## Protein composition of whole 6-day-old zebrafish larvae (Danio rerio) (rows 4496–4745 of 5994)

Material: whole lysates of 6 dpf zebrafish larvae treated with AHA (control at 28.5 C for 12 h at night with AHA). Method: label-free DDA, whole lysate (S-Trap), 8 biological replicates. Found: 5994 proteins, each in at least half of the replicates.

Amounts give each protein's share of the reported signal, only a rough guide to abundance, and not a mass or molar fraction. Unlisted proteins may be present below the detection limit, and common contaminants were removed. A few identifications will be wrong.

| rank | gene name | protein | share (ppm) |
| --- | --- | --- | --- |
| 4496 | vps25 | Vacuolar protein-sorting-associated protein 25 | 3 |
| 4497 | jac9 | Jacalin 9 | 3 |
| 4498 | zgc:63762 | Polynucleotide adenylyltransferase | 3 |
| 4499 | si:dkey-23p11.2 | WASH complex subunit 4 | 3 |
| 4500 | si:ch211-92l17.2 | Exocyst complex component Sec8 | 3 |
| 4501 | sept12 | Septin 12 | 3 |
| 4502 | cd99 | CD99 molecule | 3 |
| 4503 | pkn2 | Protein kinase C | 3 |
| 4504 | grhpra | Glyoxylate reductase/hydroxypyruvate reductase a | 3 |
| 4505 | TAF2G | TAF9 RNA polymerase II, TATA box-binding protein (TBP)-associated factor | 3 |
| 4506 | pwp2h | PWP2 small subunit processome component | 3 |
| 4507 | dnttip2 | Deoxynucleotidyltransferase, terminal,-interacting protein 2 | 3 |
| 4508 | tars3 | Threonyl-tRNA synthetase | 3 |
| 4509 | nup35 | Nucleoporin NUP35 | 3 |
| 4510 | si:ch211-258f1.3 |  | 3 |
| 4511 | fb43c01 | RAB6A, member RAS oncogene family | 3 |
| 4512 | zgc:110319 | NFU1 iron-sulfur cluster scaffold homolog, mitochondrial | 3 |
| 4513 | zgc:73350 | FAM3 metabolism-regulating-signaling molecule A | 3 |
| 4514 | sap30l | Histone deacetylase complex subunit SAP30L | 3 |
| 4515 | crx | Cone-rod homeobox | 3 |
| 4516 | c17h14orf159 | D-glutamate cyclase | 3 |
| 4517 | ssu72 | RNA polymerase II subunit A C-terminal domain phosphatase SSU72 | 3 |
| 4518 | sec3l1 | Exocyst complex component 1 | 3 |
| 4519 | spg7 | SPG7 matrix AAA peptidase subunit, paraplegin | 3 |
| 4520 | dmn | Synemin, intermediate filament protein | 3 |
| 4521 | itchb | E3 ubiquitin-protein ligase | 3 |
| 4522 | si:dkey-102c8.3 | Si:dkey-102c8.3 | 3 |
| 4523 | zgc:91912 | Threonine aldolase 1 | 3 |
| 4524 | agap3 | ArfGAP with GTPase domain, ankyrin repeat and PH domain 3 | 3 |
| 4525 | zgc:110552 | CAAT box DNA-binding protein subunit B | 2.9 |
| 4526 | med24 | Mediator of RNA polymerase II transcription subunit 24 | 2.9 |
| 4527 | sept9b | Septin 9b | 2.9 |
| 4528 | ptenb | Phosphatidylinositol 3,4,5-trisphosphate 3-phosphatase and dual-specificity protein phosphatase PTEN | 2.9 |
| 4529 | mrpl37 | Mitochondrial ribosomal protein L37 | 2.9 |
| 4530 | nlgn2a | Neuroligin 2a | 2.9 |
| 4531 | gid8b | Glucose-induced degradation protein 8-B homolog | 2.9 |
| 4532 | pfkfb4a | 6-phosphofructo-2-kinase | 2.9 |
| 4533 | si:ch211-192e21.1 | RWD domain-containing 4 | 2.9 |
| 4534 | zgc:153919 | Lipocalin 15 | 2.9 |
| 4535 | abcc3 | ATP-binding cassette, sub-family C (CFTR/MRP), member 3 | 2.9 |
| 4536 | zgc:136545 | Myosin-binding protein Ca | 2.9 |
| 4537 | wu:fb09b11 | Transmembrane emp24 protein transport domain containing 3 | 2.9 |
| 4538 | mgst2 | Microsomal glutathione S-transferase 2 | 2.9 |
| 4539 | atp2b1b | Calcium-transporting ATPase | 2.9 |
| 4540 | wu:fb19h07 | Ubiquitin-associated protein 2b | 2.9 |
| 4541 | Dpf2 | D4, zinc and double PHD fingers family 2,-like | 2.9 |
| 4542 | id:ibd1090 | Mitochondrial ribosomal protein L47 | 2.9 |
| 4543 | pbldp | Phenazine biosynthesis-like protein domain containing pseudogene | 2.9 |
| 4544 | nob1 | RNA-binding protein NOB1 | 2.9 |
| 4545 | magmas | Mitochondrial import inner membrane translocase subunit tim16 | 2.9 |
| 4546 | id:ibd5080 | Fraser extracellular matrix complex subunit 1 | 2.9 |
| 4547 | cacng1a | Voltage-dependent calcium channel gamma-1 subunit | 2.9 |
| 4548 | zgc:63961 | Signal recognition particle 19 | 2.9 |
| 4549 | si:dkey-162f21.1 | Sorbin and SH3 domain-containing 3 | 2.9 |
| 4550 | zgc:110045 | Uncharacterized protein LOC664755 | 2.9 |
| 4551 | slc7a1 | Solute carrier family 7 member 1a | 2.9 |
| 4552 | wasla | WASP-like actin nucleation-promoting factor a | 2.9 |
| 4553 | im:7147391 | UDP-glucose 4-epimerase | 2.9 |
| 4554 | fam32a | Family with sequence similarity 32 member A | 2.9 |
| 4555 | pdcd4-2 | Programmed cell death protein 4 | 2.9 |
| 4556 | zgc:112014 | Transmembrane p24-trafficking protein 8 | 2.9 |
| 4557 | A0A0G2L6L8 | Receptor protein-tyrosine kinase | 2.9 |
| 4558 | mrpl9 | 39S ribosomal protein L9, mitochondrial | 2.9 |
| 4559 | bcr | BCR activator of RhoGEF and GTPase | 2.9 |
| 4560 | cee | Guided entry of tail-anchored proteins factor 4 | 2.9 |
| 4561 | LOC107589096 | Ubiquitin-conjugating enzyme E2D 2 (UBC4/5 homolog, yeast) | 2.9 |
| 4562 | ank1 | Ankyrin 1, erythrocytic a | 2.9 |
| 4563 | ttc4 | Tetratricopeptide repeat domain 4 | 2.9 |
| 4564 | ngly1 | Peptide-N(4)-(N-acetyl-beta-glucosaminyl)asparagine amidase | 2.9 |
| 4565 | msraa | Peptide-methionine (S)-S-oxide reductase | 2.9 |
| 4566 | cnpy1 | Protein canopy-1 | 2.8 |
| 4567 | slc17a7b | Solute carrier family 17 member 7b | 2.8 |
| 4568 | pxna | Paxillin | 2.8 |
| 4569 | pank1b | Pantothenate kinase 1b | 2.8 |
| 4570 | steap4 | STEAP family member 4 | 2.8 |
| 4571 | fam3c | Protein FAM3C | 2.8 |
| 4572 | selenoh | Selenoprotein H | 2.8 |
| 4573 | usp12a | Ubiquitin carboxyl-terminal hydrolase 12A | 2.8 |
| 4574 | tinagl1 | Tubulointerstitial nephritis antigen-like 1 | 2.8 |
| 4575 | faah2b | Fatty-acid amide hydrolase 2-B | 2.8 |
| 4576 | fk66h08 | Ribonuclease P/MRP 30 subunit | 2.8 |
| 4577 | timm23 | Mitochondrial import inner membrane translocase subunit TIM23 | 2.8 |
| 4578 | hpcal1 | Hippocalcin-like 1 | 2.8 |
| 4579 | wu:fb12d05 | Xeroderma pigmentosum, complementation group C | 2.8 |
| 4580 | selenoj | Selenoprotein J | 2.8 |
| 4581 | cab39 | Calcium-binding protein 39 | 2.8 |
| 4582 | rps6kb1b | Ribosomal protein S6 kinase | 2.8 |
| 4583 | zgc:112496 |  | 2.8 |
| 4584 | zgc:103495 | Mitochondrial ribosomal protein L40 | 2.8 |
| 4585 | zgc:162722 | Sin3A-associated protein a | 2.8 |
| 4586 | mecr | Enoyl-[acyl-carrier-protein] reductase, mitochondrial | 2.8 |
| 4587 | spryd4 | SPRY domain-containing 4 | 2.8 |
| 4588 | trmt10a | RNA (guanine-9-)-methyltransferase domain-containing protein 2 | 2.8 |
| 4589 | rptor | Regulatory-associated protein of MTOR, complex 1 | 2.8 |
| 4590 | zgc:112267 | Glucosamine 6-phosphate N-acetyltransferase | 2.8 |
| 4591 | popdc1 | Popeye domain-containing protein 1 | 2.8 |
| 4592 | cyp27a3 | Si:dkey-91i10.3 | 2.8 |
| 4593 | slmapa | Sarcolemma-associated protein a | 2.8 |
| 4594 | eif4eb | Eukaryotic translation initiation factor 4eb | 2.8 |
| 4595 | si:dkey-247k7.2 | Si:dkey-247k7.2 | 2.8 |
| 4596 | mrps9 | Mitochondrial ribosomal protein S9 | 2.8 |
| 4597 | ppp1r1b | Protein phosphatase 1 regulatory subunit 1B | 2.8 |
| 4598 | mettl14 | N(6)-adenosine-methyltransferase non-catalytic subunit METTL14 | 2.8 |
| 4599 | tex10 | Testis-expressed protein 10 homolog | 2.8 |
| 4600 | LOC109066535 | U6 snRNA-associated Sm-like protein LSm1 | 2.8 |
| 4601 | itpr1b | Inositol 1,4,5-trisphosphate receptor, type 1b | 2.8 |
| 4602 | cybc1 | Cytochrome b-245 chaperone 1 homolog | 2.7 |
| 4603 | arglu1a | Arginine and glutamate-rich protein 1-A | 2.7 |
| 4604 | picalma | Phosphatidylinositol-binding clathrin assembly protein a | 2.7 |
| 4605 | bcs1l | Mitochondrial chaperone BCS1 | 2.7 |
| 4606 | pou6f1 | POU domain, class 6, transcription factor 1 | 2.7 |
| 4607 | ago3a | Protein argonaute-3 | 2.7 |
| 4608 | dhx16 | RNA helicase | 2.7 |
| 4609 | zgc:77285 | Protein phosphatase 1, regulatory (inhibitor) subunit 2 | 2.7 |
| 4610 | wu:fj61c06 | Synaptobrevin-2 | 2.7 |
| 4611 | zgc:91853 | Mannose-1-phosphate guanyltransferase alpha-A | 2.7 |
| 4612 | A0A2R8Q6W4 | Phosphatidylinositol transfer protein membrane associated 2 | 2.7 |
| 4613 | gatd1 | Glutamine amidotransferase-like class 1 domain-containing protein 1 | 2.7 |
| 4614 | si:ch211-113e8.11 | Si:ch211-113e8.11 | 2.7 |
| 4615 | ccnyl1 | Cyclin-Y-like protein 1 | 2.7 |
| 4616 | slc15a1b | Solute carrier family 15 member 1b | 2.7 |
| 4617 | myt1a | Myelin transcription factor 1a | 2.7 |
| 4618 | chd9 | DNA helicase | 2.7 |
| 4619 | fa20g08 | Acyl-Coenzyme A-binding domain-containing 3 | 2.7 |
| 4620 | mfap1 | Microfibril-associated protein 1 | 2.7 |
| 4621 | gnal | Guanine nucleotide-binding protein (G protein), alpha-activating activity polypeptide, olfactory type | 2.7 |
| 4622 | si:dkey-159n16.2 | Si:dkey-159n16.2 | 2.7 |
| 4623 | tenm2 | Si:dkey-34l15.2 | 2.7 |
| 4624 | wu:fa96d08 | Histone deacetylase | 2.7 |
| 4625 | wu:fj97a11 | Microspherule protein 1 | 2.7 |
| 4626 | magi3a | Membrane-associated guanylate kinase inverted 3 | 2.7 |
| 4627 | zgc:92360 | Uncharacterized protein LOC436988 | 2.7 |
| 4628 | saal1 | Protein saal1 | 2.7 |
| 4629 | zmp:0000001168 |  | 2.6 |
| 4630 | MCT4b | Solute carrier family 16 member 3 | 2.6 |
| 4631 | si:dkey-286f3.7 | LAS1-like ribosome biogenesis factor | 2.6 |
| 4632 | si:dkey-190l1.2 | Gamma-aminobutyric acid (GABA) B receptor, 2 | 2.6 |
| 4633 | slc9a3r1b | Na(+)/H(+) exchange regulatory cofactor NHE-RF | 2.6 |
| 4634 | Pax6.2 | Paired box 6b | 2.6 |
| 4635 | gde1 | Glycerophosphodiester phosphodiesterase 1 | 2.6 |
| 4636 | mroh1 | Maestro heat-like repeat family member 1 | 2.6 |
| 4637 | zc3h13 | Zinc finger CCCH-type-containing 13 | 2.6 |
| 4638 | fb73h12 | Leucyl/cystinyl aminopeptidase | 2.6 |
| 4639 | si:dkey-89b17.4 | Si:dkey-89b17.4 | 2.6 |
| 4640 | stx18 | Syntaxin-18 | 2.6 |
| 4641 | mpv17 | Mitochondrial inner membrane protein Mpv17 | 2.6 |
| 4642 | mg:cb01g09 | Mitofusin 2 | 2.6 |
| 4643 | fam162b | Family with sequence similarity 162 member A | 2.6 |
| 4644 | tcof1 | Si:ch73-308l14.2 | 2.6 |
| 4645 | wdr45l | WD repeat domain phosphoinositide-interacting protein 3 | 2.6 |
| 4646 | zgc:112037 | RAB25, member RAS oncogene family b | 2.6 |
| 4647 | tp53bp1 | Tumor protein p53-binding protein, 1 | 2.6 |
| 4648 | ngdn | Neuroguidin | 2.6 |
| 4649 | LOC107601271 | Rac family small GTPase 3a | 2.6 |
| 4650 | noc4l | Nucleolar complex protein 4 homolog | 2.6 |
| 4651 | galcb | Galactocerebrosidase | 2.6 |
| 4652 | asmtl | Acetylserotonin O-methyltransferase-like | 2.5 |
| 4653 | rragca | Ras-related GTP-binding protein | 2.5 |
| 4654 | utp25 | U3 small nucleolar RNA-associated protein 25 homolog | 2.5 |
| 4655 | akt3b | Non-specific serine/threonine protein kinase | 2.5 |
| 4656 | im:5777505 | Endophilin-B1 | 2.5 |
| 4657 | eps8l3 | EPS8-like 3b | 2.5 |
| 4658 | fam96b | Cytosolic iron-sulfur assembly component 2B | 2.5 |
| 4659 | fb48f12 | Cadherin 15, type 1, M-cadherin (myotubule) | 2.5 |
| 4660 | proca | Protein C (inactivator of coagulation factors Va and VIIIa), a | 2.5 |
| 4661 | si:dkey-16p6.1 | Si:dkey-16p6.1 | 2.5 |
| 4662 | ndufa9b | NADH:ubiquinone oxidoreductase subunit A9b | 2.5 |
| 4663 | scgn | Secretagogin | 2.5 |
| 4664 | acsl4a | Acyl-CoA synthetase long chain family member 4a | 2.5 |
| 4665 | gkap1 | G kinase-anchoring protein 1 | 2.5 |
| 4666 | LOC100000836 | 40S ribosomal protein S8 | 2.5 |
| 4667 | zgc:77372 | Serine and arginine-rich-splicing factor 10b | 2.5 |
| 4668 | kctd15l | BTB/POZ domain-containing protein kctd15-like | 2.5 |
| 4669 | ubl7 | Ubiquitin-like 7 | 2.5 |
| 4670 | smad4a | Mothers against decapentaplegic homolog | 2.5 |
| 4671 | phka2 | Phosphorylase b kinase regulatory subunit | 2.5 |
| 4672 | zgc:123339 | Apolipoprotein D | 2.5 |
| 4673 | im:7149020 | Niemann-Pick disease, type C1 | 2.5 |
| 4674 | wu:fb77d11 | Vacuolar protein sorting-associated protein 53 homolog | 2.5 |
| 4675 | prpsap1 | Phosphoribosyl pyrophosphate synthetase-associated protein 1 | 2.5 |
| 4676 | lama1 | Laminin, alpha 1 | 2.5 |
| 4677 | col4a6 | Collagen, type IV, alpha 6 | 2.5 |
| 4678 | fb60d10 | Alpha-2-HS-glycoprotein 2 | 2.5 |
| 4679 | pdlim3 | PDZ and LIM domain 3b | 2.5 |
| 4680 | DKEY-226M8.1 | Novel protein (Zgc:103692) | 2.5 |
| 4681 | rmdn2 | Regulator of microtubule dynamics 2 | 2.5 |
| 4682 | si:ch211-194d6.2 | Transcription initiation factor IIE subunit alpha | 2.5 |
| 4683 | cyp8b1 | Cytochrome P450, family 8, subfamily B, polypeptide 1 | 2.5 |
| 4684 | cb339 | Collagen, type IX, alpha 1b | 2.4 |
| 4685 | wdr47a | WD repeat domain 47a | 2.4 |
| 4686 | vdra | Vitamin D3 receptor A | 2.4 |
| 4687 | hprt1l | Hypoxanthine phosphoribosyltransferase | 2.4 |
| 4688 | wu:fb98e05 | Amino acid transporter | 2.4 |
| 4689 | rhot2 | Mitochondrial Rho GTPase 2 | 2.4 |
| 4690 | kctd16a | Potassium channel tetramerization domain-containing 16a | 2.4 |
| 4691 | caprin1b | Cell cycle-associated protein 1b | 2.4 |
| 4692 | psme4a | Proteasome activator complex subunit 4A | 2.4 |
| 4693 | DMalpha2a | DMalpha2b | 2.4 |
| 4694 | oscp1b | Organic solute carrier partner 1b | 2.4 |
| 4695 | vps36 | Vacuolar protein-sorting-associated protein 36 | 2.4 |
| 4696 | zgc:136806 | Usher syndrome 1C | 2.4 |
| 4697 | nop16 | Nucleolar protein 16 | 2.4 |
| 4698 | ecm2 | Extracellular matrix protein 2, female organ and adipocyte-specific | 2.4 |
| 4699 | pycr1 | Pyrroline-5-carboxylate reductase | 2.4 |
| 4700 | zgc:85889 | Neuronal pentraxin 1-like | 2.4 |
| 4701 | si:ch211-157h5.2 | LIM and calponin homology domains 1a | 2.4 |
| 4702 | eloa | Elongin A | 2.4 |
| 4703 | wu:fb12e01 | COMM domain-containing 2 | 2.4 |
| 4704 | ca8 | Carbonic anhydrase VIII | 2.4 |
| 4705 | arpin | Arpin | 2.4 |
| 4706 | si:rp71-1d10.8 | Si:rp71-1d10.8 | 2.4 |
| 4707 | si:dkey-9a20.6 | Hematopoietic cell-specific Lyn substrate 1 | 2.4 |
| 4708 | fi45a01 | AT-rich interactive domain 2 (ARID, RFX-like) | 2.4 |
| 4709 | zgc:77563 | Platelet-activating factor acetylhydrolase | 2.4 |
| 4710 | abcf3 | ATP-binding cassette, sub-family F (GCN20), member 3 | 2.4 |
| 4711 | A0A0R4IQ62 | Calcipressin-1 | 2.4 |
| 4712 | si:dkeyp-39e9.2 | Sorting nexin 27a | 2.4 |
| 4713 | si:dkey-87i10.2 | Hint2 protein | 2.4 |
| 4714 | exosc1 | Exosome component 1 | 2.4 |
| 4715 | ndufaf2 | NADH dehydrogenase (Ubiquinone) 1 alpha subcomplex 12, like | 2.4 |
| 4716 | zgc:56010 | Wiskott-Aldrich syndrome protein family member | 2.4 |
| 4717 | grip1 | Glutamate receptor-interacting protein 1 | 2.4 |
| 4718 | nat14 | N-acetyltransferase 14 | 2.4 |
| 4719 | hspc070 | Probable E3 ubiquitin-protein ligase makorin-2 | 2.4 |
| 4720 | parl | Presenilins-associated rhomboid-like protein, mitochondrial | 2.4 |
| 4721 | zgc:92670 | Mitochondrial ribosomal protein S26 | 2.4 |
| 4722 | hm:zeh0300 | Regulator of G protein-signaling 6 | 2.4 |
| 4723 | slco1d1 | Solute carrier organic anion transporter family member | 2.3 |
| 4724 | wu:fa92c06 | FAD synthase | 2.3 |
| 4725 | frmd8 | FERM domain-containing protein 8 | 2.3 |
| 4726 | zgc:63504 | Myoferlin | 2.3 |
| 4727 | fc12b09 | Notchless protein homolog 1 | 2.3 |
| 4728 | me1 | Malic enzyme | 2.3 |
| 4729 | zgc:113058 | Protein phosphatase 1, regulatory subunit 13-like | 2.3 |
| 4730 | erralpha | Estrogen-related receptor alpha | 2.3 |
| 4731 | med22 | Mediator of RNA polymerase II transcription subunit 22 | 2.3 |
| 4732 | zgc:123314 | MICOS complex subunit | 2.3 |
| 4733 | ddx24 | RNA helicase | 2.3 |
| 4734 | hdac3 | Histone deacetylase | 2.3 |
| 4735 | phf6 | PHD finger protein 6 | 2.3 |
| 4736 | gabbr1b | Gamma-aminobutyric acid (GABA) B receptor, 1b | 2.3 |
| 4737 | A0A2R8QCR4 | Uncharacterized protein | 2.3 |
| 4738 | gng1 | Guanine nucleotide-binding protein subunit gamma | 2.3 |
| 4739 | armt1 | Sugar phosphate phosphatase | 2.3 |
| 4740 | mpc2a | Mitochondrial pyruvate carrier | 2.3 |
| 4741 | hm:zeh0659 | Tyrosinase-related protein 1b | 2.3 |
| 4742 | exosc6 | Exosome complex component MTR3 | 2.3 |
| 4743 | murr1 | COMM domain-containing protein 1 | 2.3 |
| 4744 | dusp23b | Dual-specificity phosphatase 23b | 2.3 |
| 4745 | xrcc4 | X-ray repair-complementing defective repair in Chinese hamster cells 4 | 2.3 |